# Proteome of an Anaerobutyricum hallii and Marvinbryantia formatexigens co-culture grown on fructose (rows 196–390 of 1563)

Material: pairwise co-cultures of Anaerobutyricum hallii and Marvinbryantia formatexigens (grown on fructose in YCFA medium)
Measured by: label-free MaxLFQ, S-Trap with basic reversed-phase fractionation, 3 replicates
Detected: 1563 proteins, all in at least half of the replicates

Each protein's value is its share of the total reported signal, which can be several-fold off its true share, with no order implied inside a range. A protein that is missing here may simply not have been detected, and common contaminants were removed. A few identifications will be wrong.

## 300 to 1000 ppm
ribosomal protein S15 (EET58207.1) from Marvinbryantia formatexigens
translation initiation factor IF-2, partial (EET58213.1) from Marvinbryantia formatexigens
basic membrane protein (EET58229.1) from Marvinbryantia formatexigens
Creatinase (EET58236.1) from Marvinbryantia formatexigens
glucose-1-phosphate adenylyltransferase (EET58257.1) from Marvinbryantia formatexigens
phosphoglucosamine mutase, partial (EET58271.1) from Marvinbryantia formatexigens
4Fe-4S binding domain protein (EET58392.1) from Marvinbryantia formatexigens
ribosomal protein S6 (EET58400.1) from Marvinbryantia formatexigens
ribosomal protein S18 (EET58402.1) from Marvinbryantia formatexigens
glycogen/starch synthase, ADP-glucose type (EET58448.1) from Marvinbryantia formatexigens
histidinol dehydrogenase (EET58457.1) from Marvinbryantia formatexigens
alanine--tRNA ligase (EET58520.1) from Marvinbryantia formatexigens
putative transcription termination factor NusA (EET58624.1) from Marvinbryantia formatexigens
glycine hydroxymethyltransferase (EET58639.1) from Marvinbryantia formatexigens
peptidyl-prolyl cis-trans isomerase, cyclophilin-type (EET58655.1) from Marvinbryantia formatexigens
Hsp90 protein (EET58758.1) from Marvinbryantia formatexigens
serine--tRNA ligase (EET58887.1) from Marvinbryantia formatexigens
30S ribosomal protein S11 (EET58977.1) from Marvinbryantia formatexigens
conserved hypothetical protein TIGR03905 (EET59004.1) from Marvinbryantia formatexigens
hypothetical protein BRYFOR_08875 (EET59161.1) from Marvinbryantia formatexigens
glycogen/starch synthase, ADP-glucose type (EET59256.1) from Marvinbryantia formatexigens
phenylalanine--tRNA ligase, beta subunit (EET59376.1) from Marvinbryantia formatexigens
threonine synthase (EET59386.1) from Marvinbryantia formatexigens
kinase, PfkB family (EET59387.1) from Marvinbryantia formatexigens
3-isopropylmalate dehydratase, large subunit (EET59395.1) from Marvinbryantia formatexigens
acetolactate synthase, small subunit (EET59399.1) from Marvinbryantia formatexigens
putative homoserine kinase (EET59507.1) from Marvinbryantia formatexigens
preprotein translocase, SecA subunit (EET59514.1) from Marvinbryantia formatexigens
SufB/sufD domain protein (EET59529.1) from Marvinbryantia formatexigens
hypothetical protein BRYFOR_08408 (EET59552.1) from Marvinbryantia formatexigens
toxic anion resistance protein TelA (EET59558.1) from Marvinbryantia formatexigens
isoleucine--tRNA ligase (EET59594.1) from Marvinbryantia formatexigens
phosphorylase, glycogen/starch/alpha-glucan family (EET59595.1) from Marvinbryantia formatexigens
ribose-5-phosphate isomerase B (EET59599.1) from Marvinbryantia formatexigens
proline--tRNA ligase (EET59603.1) from Marvinbryantia formatexigens
phosphopentomutase (EET59612.1) from Marvinbryantia formatexigens
NlpC/P60 family protein (EET59615.1) from Marvinbryantia formatexigens
glutamate--ammonia ligase, catalytic domain protein (EET59698.1) from Marvinbryantia formatexigens
phosphate/phosphite/phosphonate ABC transporter, periplasmic binding protein (EET59724.1) from Marvinbryantia formatexigens
cysteine--tRNA ligase (EET59775.1) from Marvinbryantia formatexigens
carbohydrate kinase, FGGY family protein (EET59791.1) from Marvinbryantia formatexigens
L-arabinose isomerase (EET59792.1) from Marvinbryantia formatexigens
YqeY-like protein (EET59807.1) from Marvinbryantia formatexigens
LL-diaminopimelate aminotransferase (EET59847.1) from Marvinbryantia formatexigens
orotidine 5'-phosphate decarboxylase (EET59876.1) from Marvinbryantia formatexigens
phosphoribosylamine--glycine ligase (EET59895.1) from Marvinbryantia formatexigens
hypothetical protein BRYFOR_08019 (EET59896.1) from Marvinbryantia formatexigens
hypothetical protein BRYFOR_08022 (EET59899.1) from Marvinbryantia formatexigens
rubredoxin (EET59925.1) from Marvinbryantia formatexigens
ribosomal protein L11 (EET59931.1) from Marvinbryantia formatexigens
pyruvate, phosphate dikinase (EET59939.1) from Marvinbryantia formatexigens
Hsp20/alpha crystallin family protein (EET59943.1) from Marvinbryantia formatexigens
aminotransferase, class I/II (EET59944.1) from Marvinbryantia formatexigens
glycine--tRNA ligase (EET60014.1) from Marvinbryantia formatexigens
purine nucleoside phosphorylase (EET60021.1) from Marvinbryantia formatexigens
DNA-directed RNA polymerase, beta subunit (EET60033.1) from Marvinbryantia formatexigens
DNA-directed RNA polymerase, beta' subunit (EET60034.1) from Marvinbryantia formatexigens
peptide deformylase (EET60042.1) from Marvinbryantia formatexigens
aspartate--tRNA ligase (EET60083.1) from Marvinbryantia formatexigens
ribosomal protein S19 (EET60107.1) from Marvinbryantia formatexigens
ribosomal protein L16 (EET60110.1) from Marvinbryantia formatexigens
ribosomal protein L6 (EET60118.1) from Marvinbryantia formatexigens
translation initiation factor IF-1 (EET60127.1) from Marvinbryantia formatexigens
hypothetical protein BRYFOR_07735 (EET60175.1) from Marvinbryantia formatexigens
co-chaperone GrpE (EET60191.1) from Marvinbryantia formatexigens
chaperone protein DnaJ (EET60193.1) from Marvinbryantia formatexigens
glutamate N-acetyltransferase/amino-acid acetyltransferase (EET60214.1) from Marvinbryantia formatexigens
aminotransferase, acetylornithine/succinylornithine family (EET60216.1) from Marvinbryantia formatexigens
response regulator receiver domain protein (EET60219.1) from Marvinbryantia formatexigens
hypothetical protein BRYFOR_07353 (EET60536.1) from Marvinbryantia formatexigens
2-C-methyl-D-erythritol 4-phosphate cytidylyltransferase (EET60581.1) from Marvinbryantia formatexigens
dTDP-glucose 4,6-dehydratase (EET60660.1) from Marvinbryantia formatexigens
dTDP-4-dehydrorhamnose reductase (EET60661.1) from Marvinbryantia formatexigens
MTA/SAH nucleosidase (EET60673.1) from Marvinbryantia formatexigens
ethanolamine utilization protein EutQ (EET60699.1) from Marvinbryantia formatexigens
BMC domain protein (EET60709.1) from Marvinbryantia formatexigens
BMC domain protein (EET60710.1) from Marvinbryantia formatexigens
BMC domain protein (EET60713.1) from Marvinbryantia formatexigens
ethanolamine ammonia-lyase, light subunit (EET60714.1) from Marvinbryantia formatexigens
ethanolamine ammonia-lyase, large subunit (EET60715.1) from Marvinbryantia formatexigens
glycosyl hydrolase family 3 N-terminal domain protein (EET60746.1) from Marvinbryantia formatexigens
sugar ABC transporter, periplasmic sugar-binding protein (EET60791.1) from Marvinbryantia formatexigens
hypothetical protein BRYFOR_07286 (EET60823.1) from Marvinbryantia formatexigens
RecA protein (EET60949.1) from Marvinbryantia formatexigens
oxidoreductase, NAD-binding domain protein (EET60953.1) from Marvinbryantia formatexigens
dipeptidase PepV (EET60968.1) from Marvinbryantia formatexigens
preprotein translocase, YajC subunit (EET61009.1) from Marvinbryantia formatexigens
dihydroxy-acid dehydratase (EET61011.1) from Marvinbryantia formatexigens
acetolactate synthase, large subunit, biosynthetic type (EET61012.1) from Marvinbryantia formatexigens
phosphoserine transaminase (EET61014.1) from Marvinbryantia formatexigens
4-phosphoerythronate dehydrogenase (EET61015.1) from Marvinbryantia formatexigens
sporulation protein YtfJ (EET61048.1) from Marvinbryantia formatexigens
DAK2 domain fusion protein YloV (EET61052.1) from Marvinbryantia formatexigens
CobW/P47K family protein (EET61097.1) from Marvinbryantia formatexigens
nitroreductase family protein (EET61100.1) from Marvinbryantia formatexigens
hypothetical protein BRYFOR_06748 (EET61104.1) from Marvinbryantia formatexigens
putative endoribonuclease L-PSP (EET61115.1) from Marvinbryantia formatexigens
6-phosphofructokinase (EET61119.1) from Marvinbryantia formatexigens
SH3 domain protein (EET61121.1) from Marvinbryantia formatexigens
ornithine carbamoyltransferase (EET61126.1) from Marvinbryantia formatexigens
putative lysine--tRNA ligase (EET61131.1) from Marvinbryantia formatexigens
ABC transporter, solute-binding protein (EET61221.1) from Marvinbryantia formatexigens
nitrite/sulfite reductase ferredoxin domain protein (EET61434.1) from Marvinbryantia formatexigens
nucleotide-binding protein (EET61440.1) from Marvinbryantia formatexigens
ABC transporter, substrate-binding protein, family 5 (EET61442.1) from Marvinbryantia formatexigens
carbamoyl-phosphate synthase, large subunit (EET61454.1) from Marvinbryantia formatexigens
hypothetical protein BRYFOR_06246 (EET61563.1) from Marvinbryantia formatexigens
glutamate-5-semialdehyde dehydrogenase (EET61591.1) from Marvinbryantia formatexigens
hypothetical protein BRYFOR_06279 (EET61596.1) from Marvinbryantia formatexigens
glutamate synthase (NADPH), homotetrameric (EET61609.1) from Marvinbryantia formatexigens
DNA-binding regulatory protein, YebC/PmpR family (EET61615.1) from Marvinbryantia formatexigens
hypothetical protein BRYFOR_06346 (EET61663.1) from Marvinbryantia formatexigens
Formiminotransferase-cyclodeaminase (EET61667.1) from Marvinbryantia formatexigens
CobQ/CobB/MinD/ParA nucleotide binding domain protein (EET61677.1) from Marvinbryantia formatexigens
hypothetical protein BRYFOR_06379 (EET61696.1) from Marvinbryantia formatexigens
hypothetical protein BRYFOR_06382 (EET61699.1) from Marvinbryantia formatexigens
threonine ammonia-lyase (EET61703.1) from Marvinbryantia formatexigens
adenylosuccinate lyase (EET61827.1) from Marvinbryantia formatexigens
hypothetical protein BRYFOR_06070 (EET61878.1) from Marvinbryantia formatexigens
threonine--tRNA ligase (EET61917.1) from Marvinbryantia formatexigens
translation initiation factor IF-3 (EET61925.1) from Marvinbryantia formatexigens
ribosomal protein L20 (EET61927.1) from Marvinbryantia formatexigens
adenine phosphoribosyltransferase (EET61937.1) from Marvinbryantia formatexigens
thioredoxin (EET62080.1) from Marvinbryantia formatexigens
hypothetical protein BRYFOR_05814 (EET62150.1) from Marvinbryantia formatexigens
methionine adenosyltransferase (EET62165.1) from Marvinbryantia formatexigens
ABC transporter, substrate-binding protein, family 5 (EET62203.1) from Marvinbryantia formatexigens
dihydrodipicolinate reductase (EET62220.1) from Marvinbryantia formatexigens
EDD domain protein, DegV family (EET62222.1) from Marvinbryantia formatexigens
CTP synthase (EET62232.1) from Marvinbryantia formatexigens
cobalt chelatase (EET62345.1) from Marvinbryantia formatexigens
putative Glutamate-1-semialdehyde 2,1-aminomutase (EET62351.1) from Marvinbryantia formatexigens
alpha amylase, catalytic domain protein (EET62499.1) from Marvinbryantia formatexigens
export membrane protein SecD (EET62513.1) from Marvinbryantia formatexigens
response regulator receiver domain protein (EET62518.1) from Marvinbryantia formatexigens
hypothetical protein BRYFOR_05556 (EET62521.1) from Marvinbryantia formatexigens
ATP synthase F1, delta subunit (EET62602.1) from Marvinbryantia formatexigens
alpha amylase, catalytic domain protein (EET62620.1) from Marvinbryantia formatexigens
glycosyl hydrolase family 32 (EET62621.1) from Marvinbryantia formatexigens
Alpha-L-arabinofuranosidase domain protein (EET62660.1) from Marvinbryantia formatexigens
arabinose-binding protein (EET62664.1) from Marvinbryantia formatexigens
beta-hydroxyacyl-(acyl-carrier-protein) dehydratase FabZ (EET62675.1) from Marvinbryantia formatexigens
acetyl-CoA carboxylase, biotin carboxylase subunit (EET62676.1) from Marvinbryantia formatexigens
acetyl-CoA carboxylase, carboxyl transferase, beta subunit (EET62677.1) from Marvinbryantia formatexigens
acetyl-CoA carboxylase, carboxyl transferase, alpha subunit (EET62678.1) from Marvinbryantia formatexigens
peptidase T (EET62718.1) from Marvinbryantia formatexigens
mannonate dehydratase (EET62808.1) from Marvinbryantia formatexigens
hypothetical protein BRYFOR_05184 (EET62833.1) from Marvinbryantia formatexigens
ABC transporter, solute-binding protein (EET62838.1) from Marvinbryantia formatexigens
hypothetical protein BRYFOR_05240 (EET62889.1) from Marvinbryantia formatexigens
aminopeptidase I zinc metalloprotease (M18) (EET62893.1) from Marvinbryantia formatexigens
phosphoribosylformylglycinamidine synthase (EET62895.1) from Marvinbryantia formatexigens
trigger factor (EET62963.1) from Marvinbryantia formatexigens
glucose-1-phosphate adenylyltransferase (WP_005349454.1) from Anaerobutyricum hallii
BMC domain-containing protein (WP_021907074.1) from Anaerobutyricum hallii
basic amino acid ABC transporter substrate-binding protein (WP_021907271.1) from Anaerobutyricum hallii
adenylosuccinate lyase (WP_021907914.1) from Anaerobutyricum hallii
riboflavin synthase (WP_021908347.1) from Anaerobutyricum hallii
Fe-S-containing hydro-lyase (WP_096238846.1) from Anaerobutyricum hallii
glutamate--tRNA ligase (WP_096238863.1) from Anaerobutyricum hallii
serine--tRNA ligase (WP_096238916.1) from Anaerobutyricum hallii
single-stranded DNA-binding protein (WP_096238961.1) from Anaerobutyricum hallii
PTS transporter subunit EIIA (WP_096239070.1) from Anaerobutyricum hallii
proline--tRNA ligase (WP_096239080.1) from Anaerobutyricum hallii
phospho-sugar mutase (WP_096239081.1) from Anaerobutyricum hallii
glutamine--fructose-6-phosphate transaminase (isomerizing) (WP_096239108.1) from Anaerobutyricum hallii
diaminopimelate dehydrogenase (WP_096239177.1) from Anaerobutyricum hallii
shikimate dehydrogenase (WP_096239214.1) from Anaerobutyricum hallii
6-phosphofructokinase (WP_096239258.1) from Anaerobutyricum hallii
carbamoyl-phosphate synthase large subunit (WP_096239388.1) from Anaerobutyricum hallii
LL-diaminopimelate aminotransferase (WP_096239391.1) from Anaerobutyricum hallii
acetate kinase (WP_096239402.1) from Anaerobutyricum hallii
rubrerythrin family protein (WP_096239422.1) from Anaerobutyricum hallii
ABC transporter substrate-binding protein (WP_096239481.1) from Anaerobutyricum hallii
nickel-dependent lactate racemase (WP_096239525.1) from Anaerobutyricum hallii
elongation factor G (WP_096239564.1) from Anaerobutyricum hallii
pyridoxal phosphate-dependent aminotransferase (WP_096239584.1) from Anaerobutyricum hallii
transporter substrate-binding domain-containing protein (WP_096239677.1) from Anaerobutyricum hallii
FprA family A-type flavoprotein (WP_096239812.1) from Anaerobutyricum hallii
glutamine synthetase type III (WP_096239873.1) from Anaerobutyricum hallii
electron transport complex subunit RsxC (WP_096239890.1) from Anaerobutyricum hallii
phosphoribosylformylglycinamidine synthase (WP_096240271.1) from Anaerobutyricum hallii
hypothetical protein (WP_096240386.1) from Anaerobutyricum hallii
NADPH-dependent glutamate synthase (WP_096240487.1) from Anaerobutyricum hallii
carboxyl transferase (WP_096240718.1) from Anaerobutyricum hallii
phosphoribosylformylglycinamidine cyclo-ligase (WP_096240734.1) from Anaerobutyricum hallii
histidine--tRNA ligase (WP_096240846.1) from Anaerobutyricum hallii
hydratase (WP_096240864.1) from Anaerobutyricum hallii
glutamine-hydrolyzing GMP synthase (WP_096240996.1) from Anaerobutyricum hallii
F0F1 ATP synthase subunit beta (WP_096241138.1) from Anaerobutyricum hallii
Ig-like domain-containing protein (WP_096241314.1) from Anaerobutyricum hallii
glucose-1-phosphate adenylyltransferase subunit GlgD (WP_096241377.1) from Anaerobutyricum hallii
50S ribosomal protein L9 (WP_096241404.1) from Anaerobutyricum hallii
UDP-N-acetylmuramoyl-L-alanyl-D-glutamate--2,6-diaminopimelate ligase (WP_096241539.1) from Anaerobutyricum hallii
glycine--tRNA ligase (WP_096241574.1) from Anaerobutyricum hallii